## Pseudomonas aeruginosa Selenocysteine-specific elongation factor (selB) [Q9HV02]

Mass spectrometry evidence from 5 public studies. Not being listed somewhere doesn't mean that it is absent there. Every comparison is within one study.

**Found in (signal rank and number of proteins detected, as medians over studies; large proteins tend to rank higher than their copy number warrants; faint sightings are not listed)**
• cultured cells: rank 1700 of 3500 (4 studies, 1200 to 2800)
• cultured cells (Pseudomonas aeruginosa with Pseudomonas phage WCHPA-P1): rank 2100 of 3400 (1 study)

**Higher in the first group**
• oxaborole-resistant mutant 11 vs wild type [Pseudomonas aeruginosa cultured in LB medium to early stationary phase]: 1.7-fold (n=4)

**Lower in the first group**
• 24 h carbon starvation (after nitrogen starvation) vs 48 h nitrogen starvation [Pseudomonas aeruginosa UCBPP-PA14 cells in MOPS minimal medium]: 2.1-fold (n=4)